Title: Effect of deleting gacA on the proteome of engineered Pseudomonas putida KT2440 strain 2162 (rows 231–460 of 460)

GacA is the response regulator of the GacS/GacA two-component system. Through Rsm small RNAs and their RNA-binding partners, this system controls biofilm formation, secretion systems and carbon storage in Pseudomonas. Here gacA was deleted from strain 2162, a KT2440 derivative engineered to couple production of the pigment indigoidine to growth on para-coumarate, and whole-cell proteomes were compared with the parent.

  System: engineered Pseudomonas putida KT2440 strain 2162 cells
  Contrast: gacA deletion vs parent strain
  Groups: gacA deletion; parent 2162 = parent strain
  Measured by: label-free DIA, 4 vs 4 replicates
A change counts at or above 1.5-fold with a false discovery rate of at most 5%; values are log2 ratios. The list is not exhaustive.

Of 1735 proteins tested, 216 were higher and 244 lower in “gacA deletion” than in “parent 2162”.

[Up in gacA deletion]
gene	protein	log2 ratio	same direction in
eutC	Ethanolamine ammonia-lyase small subunit	+1.1	4/4
ppnP	Pyrimidine/purine nucleoside phosphorylase	+1.1	4/4
nadE	NH(3)-dependent NAD(+) synthetase	+1.1	4/4
adk	Adenylate kinase	+1.1	4/4
PP_2436	Transcriptional regulator, LysR family	+1.1	4/4
PP_5196	Iron ABC transporter, periplasmic iron-binding protein, putative	+1.1	4/4
PP_2422	Alkyl hydroperoxide reductase AhpD	+1.0	4/4
PP_5184	Glutamine synthetase, putative	+1.0	4/4
PP_0285	Probable Fe(2+)-trafficking protein	+1.0	4/4
ggt-2	Gamma-glutamyltransferase	+1.0	4/4
PP_1686	Glutathione peroxidase	+1.0	4/4
PP_4147	Peptide ABC transporter, periplamic peptide-binding protein	+1.0	4/4
icd	Isocitrate dehydrogenase	+1.0	4/4
PP_0299	Uncharacterized protein	+1.0	4/4
PP_3367	Serine aminopeptidase S33 domain-containing protein	+1.0	4/4
PP_4802	UPF0250 protein PP_4802	+1.0	4/4
PP_3954	Periplasmic binding protein, putative	+1.0	4/4
PP_0592	Oxidoreductase, short chain dehydrogenase/reductase family	+1.0	4/4
cyoA	Cytochrome o ubiquinol oxidase, subunit II	+1.0	4/4
eutB	Ethanolamine ammonia-lyase, heavy subunit	+1.0	4/4
rpoS	RNA polymerase sigma factor RpoS	+0.9	4/4
PP_3496	Endoribonuclease L-PSP	+0.9	4/4
prc	Tail-specific protease prc	+0.9	4/4
PP_1616	D-isomer specific 2-hydroxyacid dehydrogenase family protein	+0.9	4/4
minC	Probable septum site-determining protein MinC	+0.9	4/4
PP_2132	Universal stress protein	+0.9	4/4
ohr	Organic hydroperoxide resistance protein	+0.9	4/4
pcaC	4-carboxymuconolactone decarboxylase	+0.9	4/4
algP	Alginate regulatory protein AlgP	+0.9	4/4
waaP	Lipopolysaccharide core heptose(I) kinase	+0.9	4/4
sthA	Soluble pyridine nucleotide transhydrogenase	+0.9	4/4
PP_1352	Nucleotide-binding protein PP_1352	+0.9	4/4
PP_2180	Aminotransferase, class III	+0.9	4/4
PP_0227	Cysteine ABC transporter, periplasmic cysteine-binding protein, putative	+0.9	4/4
PP_0897	Fumarate hydratase, class I	+0.9	4/4
braF	Branched-chain amino acid ABC transporter, ATP-binding protein	+0.9	4/4
pcaB	3-carboxy-cis,cis-muconate cycloisomerase	+0.9	4/4
PP_3491	Enoly-coenzyme A hydratase/isomerase family protein	+0.8	4/4
PP_0885	Dipeptide ABC transporter, periplasmic peptide-binding protein	+0.8	4/4
chrR	Quinone reductase	+0.8	4/4
PP_4379	3-oxoacyl-(Acyl-carrier-protein) synthase III	+0.8	4/4
PP_2364	Peptidase M14 domain-containing protein	+0.8	4/4
ispG	4-hydroxy-3-methylbut-2-en-1-yl diphosphate synthase (flavodoxin)	+0.8	4/4
gloB	Hydroxyacylglutathione hydrolase	+0.8	4/4
astB	N-succinylarginine dihydrolase	+0.8	4/4
hpf	Ribosome hibernation promoting factor	+0.8	4/4
PP_2833	Transcriptional regulator, LysR family	+0.8	4/4
pilH	Type IV pili response regulator PilH	+0.8	4/4
PP_1400	Dicarboxylate MFS transporter	+0.8	4/4
PP_2933	Glutathione S-transferase family protein	+0.8	4/4
PP_2947	Transcriptional regulator MvaT, P16 subunit, putative	+0.8	4/4
ubiG	Ubiquinone biosynthesis O-methyltransferase	+0.8	4/4
fadD	Long-chain-fatty-acid-CoA ligase	+0.8	4/4
PP_1210	DNA-binding stress protein, putative	+0.8	4/4
PP_2533	D-isomer specific 2-hydroxyacid dehydrogenase family protein	+0.7	4/4
PP_5353	Tim44-like domain-containing protein	+0.7	4/4
ccoP-1	Cbb3-type cytochrome c oxidase subunit	+0.7	4/4
cti	Esterified fatty acid cis/trans isomerase	+0.7	4/4
PP_4545	3-oxoacyl-(Acyl-carrier-protein) synthase III, putative	+0.7	4/4
coaE	Dephospho-CoA kinase	+0.7	4/4
PP_5278	Aldehyde dehydrogenase family protein	+0.7	4/4
glxR	2-hydroxy-3-oxopropionate reductase	+0.7	4/4
lpxC	UDP-3-O-acyl-N-acetylglucosamine deacetylase	+0.7	4/4
fadA	3-ketoacyl-CoA thiolase	+0.7	4/4
PP_2140	PasA protein	+0.7	4/4
nuoE	NADH dehydrogenase I, E subunit	+0.7	4/4
cspA-2	Cold shock protein CspA	+0.7	4/4
rimO	Ribosomal protein uS12 methylthiotransferase RimO	+0.7	4/4
pykA	Pyruvate kinase	+0.7	4/4
PP_0949	Nucleotide-binding protein PP_0949	+0.7	4/4
gcvH2	Glycine cleavage system H protein 2	+0.7	4/4
dnaX	DNA polymerase III, gamma and tau subunits	+0.7	4/4
PP_4969	DUF1090 domain-containing protein	+0.7	4/4
acsA2	Acetyl-coenzyme A synthetase 2	+0.7	4/4
qor-1	Quinone oxidoreductase	+0.7	4/4
PP_4696	Nitrogen regulation protein NR(I)	+0.7	4/4
PP_4881	Iron ABC transporter, periplasmic iron-binding protein, putative	+0.7	4/4
hemL	Glutamate-1-semialdehyde 2,1-aminomutase	+0.7	4/4
PP_0183	Glutathione S-transferase family protein	+0.7	4/4
gor	Glutathione reductase	+0.7	4/4
PP_4911	ABC-type transport auxiliary lipoprotein component domain-containing protein	+0.7	4/4
ansB	Glutaminase-asparaginase	+0.7	4/4
fabB	3-oxoacyl-(Acyl-carrier-protein) synthase I	+0.7	4/4
PP_2827	Alcohol dehydrogenase, zinc-containing	+0.7	4/4
PP_5156	DUF4399 domain-containing protein	+0.7	4/4
PP_0591	Adenine deaminase	+0.7	4/4
dnaA	Chromosomal replication initiator protein DnaA	+0.7	4/4
ahpF	Alkyl hydroperoxide reductase subunit F	+0.7	4/4
prmA	Ribosomal protein L11 methyltransferase	+0.7	4/4
PP_0763	Medium-chain-fatty-acid CoA ligase	+0.7	4/4
gltA	Citrate synthase	+0.7	4/4
PP_3765	Transcriptional regulator MvaT, P16 subunit, putative	+0.7	4/4
cyoB	Cytochrome o ubiquinol oxidase, subunit I	+0.7	4/4
PP_4720	RNA binding protein	+0.7	4/4
fadAx	3-ketoacyl-CoA thiolase	+0.7	4/4
fadH	2,4-dienoyl-CoA reductase FadH	+0.7	4/4
pyrD	Dihydroorotate dehydrogenase (quinone)	+0.6	4/4
PP_0998	DUF5064 domain-containing protein	+0.6	4/4
secB	Protein-export protein SecB	+0.6	4/4
PP_1549	Transcriptional regulator, Cro/CI family	+0.6	4/4
ppiB	Peptidyl-prolyl cis-trans isomerase	+0.6	4/4
PP_4260	FixH family protein	+0.6	4/4
fadB	Fatty acid oxidation complex subunit alpha	+0.6	4/4
PP_0282	Amino acid ABC transporter, periplasmic amino acid-binding protein	+0.6	4/4
PP_3546	Sensory box histidine kinase/response regulator	+0.6	4/4
greA	Transcription elongation factor GreA	+0.6	4/4
PP_4259	Iron-sulfur cluster-binding protein	+0.6	4/4
PP_1084	Antioxidant, AhpC/Tsa family	+0.6	4/4
gloA	Lactoylglutathione lyase	+0.6	4/4
PP_2867	Pyridine nucleotide-disulphide oxidoreductase family protein	+0.6	4/4
PP_5392	Beta-propeller fold lactonase family protein	+0.6	4/4
minE	Cell division topological specificity factor	+0.6	4/4
acdA	Acyl-CoA dehydrogenase	+0.6	4/4
dacB	D-alanyl-D-alanine carboxypeptidase	+0.6	4/4
ribD	Riboflavin biosynthesis protein RibD	+0.6	4/4
cysH	Phosphoadenosine phosphosulfate reductase	+0.6	4/4

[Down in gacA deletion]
gene	description	log2 ratio	same direction in
recQ	ATP-dependent DNA helicase RecQ	-1.4	4/4
PP_1893	Acyl-CoA dehydrogenase, putative	-1.4	4/4
PP_4856	Bacterioferritin, putative	-1.4	3/3
ttg2B	Toluene tolerance ABC efflux transporter, permease	-1.4	4/4
PP_1392	NAD-binding protein, putative	-1.4	4/4
PP_0735	Molybdopterin biosynthesis MoeB protein, putative	-1.4	4/4
PP_1987	Methlytransferase, UbiE/COQ5 family	-1.4	3/3
PP_2648	Universal stress protein family	-1.3	4/4
PP_0347	Serine/threonine protein kinase	-1.3	4/4
aceA	Isocitrate lyase	-1.3	4/4
lnt	Apolipoprotein N-acyltransferase	-1.3	4/4
mscL	Large-conductance mechanosensitive channel	-1.3	4/4
rubB	Rubredoxin reductase	-1.2	4/4
PP_2601	Transcriptional regulator, IclR family	-1.2	3/3
PP_0245	S1 RNA binding domain protein	-1.2	4/4
hemH	Ferrochelatase	-1.2	4/4
PP_4939	Glycosyltransferase family 2 protein	-1.2	4/4
PP_3127	Exopolysaccharide transport protein, putative	-1.2	4/4
gltB	Glutamate synthase, large subunit	-1.2	4/4
PP_4619	Maleylacetoacetate isomerase, putative	-1.2	3/3
PP_1122	OmpA family protein	-1.2	4/4
PP_2036	Dihydrodipicolinate synthase, putative	-1.2	4/4
cysA	Sulfate/thiosulfate import ATP-binding protein CysA	-1.1	4/4
glmU	Bifunctional protein GlmU	-1.1	4/4
PP_2793	Acyl-CoA dehydrogenase family protein	-1.1	4/4
lon-1	Lon protease	-1.1	4/4
mutS	DNA mismatch repair protein MutS	-1.1	4/4
PP_0765	Adhesin	-1.1	4/4
PP_1131	Outer membrane lipoprotein, putative	-1.1	4/4
PP_4905	Motility protein, MotA family	-1.1	4/4
fabZ	3-hydroxyacyl-[acyl-carrier-protein] dehydratase FabZ	-1.1	4/4
gltD	Glutamate synthase, small subunit	-1.1	4/4
PP_4104	Glutathione S-transferase family protein	-1.1	4/4
hutC	Histidine utilization repressor	-1.1	4/4
glcB	Malate synthase G	-1.1	4/4
hsdM	Type I restriction-modification system, M subunit	-1.0	4/4
PP_5309	Transcriptional regulator, LysR family	-1.0	4/4
hslV	ATP-dependent protease subunit HslV	-1.0	4/4
PP_4305	Periplasmic thiosulfate-binding protein	-1.0	4/4
PP_2152	Glycerophosphoryl diester phosphodiesterase, putative	-1.0	4/4
pgi2/pgi1	Glucose-6-phosphate isomerase 2	-1.0	4/4
PP_2928	Saccharopine dehydrogenase	-1.0	4/4
speA	Biosynthetic arginine decarboxylase	-1.0	4/4
secY	Protein translocase subunit SecY	-1.0	4/4
PP_0747	Hypoxanthine phosphoribosyltransferase, putative	-1.0	4/4
rmlB	dTDP-glucose 4,6-dehydratase	-1.0	4/4
htpX	Protease HtpX	-1.0	4/4
groES	Co-chaperonin GroES	-1.0	4/4
glmS	Glutamine--fructose-6-phosphate aminotransferase [isomerizing]	-1.0	4/4
PP_0864	Ornithine decarboxylase, putative	-0.9	4/4
oprE	Porin E	-0.9	4/4
purD	Phosphoribosylamine--glycine ligase	-0.9	4/4
pdxJ	Pyridoxine 5'-phosphate synthase	-0.9	4/4
rsmA	Ribosomal RNA small subunit methyltransferase A	-0.9	4/4
PP_3671	Oxidoreductase, aldo/keto reductase family	-0.9	4/4
PP_0178	Efflux transporter, membrane fusion protein, putative	-0.9	4/4
dapB	4-hydroxy-tetrahydrodipicolinate reductase	-0.9	4/4
metF	Methylenetetrahydrofolate reductase	-0.9	4/4
PP_3156	Universal stress protein family	-0.9	4/4
pdxH	Pyridoxine/pyridoxamine 5'-phosphate oxidase	-0.9	4/4
metXS	Homoserine O-succinyltransferase	-0.9	4/4
PP_3350	Alginate export domain-containing protein	-0.9	4/4
PP_4178	Dienelactone hydrolase family protein	-0.9	4/4
PP_2437	Acyl-CoA dehydrogenase, putative	-0.9	4/4
selB	Selenocysteine-specific translation elongation factor	-0.9	3/3
PP_0743	Conserved protein with NAD(P)-binding Rossmann-fold domain	-0.9	4/4
ilvA-2	L-threonine dehydratase	-0.9	4/4
ligA	DNA ligase	-0.9	4/4
PP_0680	ATP-dependent protease, putative	-0.9	4/4
fliC	Flagellin	-0.8	4/4
htpG	Chaperone protein HtpG	-0.8	4/4
ttg2C	Toluene tolerance ABC transporter, periplasmic substrate-binding protein	-0.8	4/4
glgB	1,4-alpha-glucan branching enzyme GlgB	-0.8	4/4
PP_2791	Aminoglycoside phosphotransferase	-0.8	4/4
argB	Acetylglutamate kinase	-0.8	4/4
algN	Sigma factor algU regulatory protein AlgN	-0.8	4/4
PP_5345	Acetyltransferase, GNAT family	-0.8	4/4
PP_3662	Decarboxylase family protein	-0.8	4/4
secD	Protein translocase subunit SecD	-0.8	4/4
PP_3649	Transcriptional regulator, GntR family	-0.8	4/4
PP_3611	Uncharacterized protein	-0.8	4/4
PP_5273	Oxidoreductase, putative	-0.8	4/4
PP_0202	CBS domain protein	-0.8	4/4
PP_0139	Lipoprotein, putative	-0.8	4/4
PP_1060	Glutamate synthase, large subunit, putative	-0.8	4/4
groEL	Chaperonin GroEL	-0.8	4/4
ydiJ	D-2-hydroxyglutarate dehydrogenase	-0.8	4/4
panC	Pantothenate synthetase	-0.8	4/4
glmM	Phosphoglucosamine mutase	-0.7	4/4
PP_2304	Peptidylprolyl isomerase	-0.7	4/4
rplV	Large ribosomal subunit protein uL22	-0.7	4/4
trmB	tRNA (guanine-N(7)-)-methyltransferase	-0.7	4/4
cpoB	Cell division coordinator CpoB	-0.7	4/4
PP_2792	DUF6285 domain-containing protein	-0.7	4/4
PP_4940	Glycosyltransferase	-0.7	4/4
bkdB	2-oxoisovalerate dehydrogenase, lipoamide acyltransferase component	-0.7	4/4
hslU	ATP-dependent protease ATPase subunit HslU	-0.7	4/4
metN1	Methionine import ATP-binding protein MetN 1	-0.7	4/4
gpmI	2,3-bisphosphoglycerate-independent phosphoglycerate mutase	-0.7	4/4
PP_1494	Response regulator/GGDEF domain protein	-0.7	4/4
katA	Catalase	-0.7	4/4
tyrS	Tyrosine--tRNA ligase	-0.7	4/4
purB	Adenylosuccinate lyase	-0.7	4/4
nrdA	Ribonucleoside-diphosphate reductase	-0.7	4/4
mqo3/mqo2	Probable malate:quinone oxidoreductase 3	-0.7	4/4
argC1	N-acetyl-gamma-glutamyl-phosphate reductase 1	-0.7	4/4
gyrB	DNA gyrase subunit B	-0.6	4/4
lysS	Lysine--tRNA ligase	-0.6	4/4
PP_5044	GTP-binding protein TypA/BipA	-0.6	4/4
rpsP	Small ribosomal subunit protein bS16	-0.6	4/4
PP_0658	Homocysteine S-methyltransferase family protein	-0.6	4/4
PP_4620	Fumarylacetoacetase	-0.6	4/4
xpt	Xanthine phosphoribosyltransferase	-0.6	4/4
PP_0550	NAD(P)-binding domain-containing protein	-0.6	4/4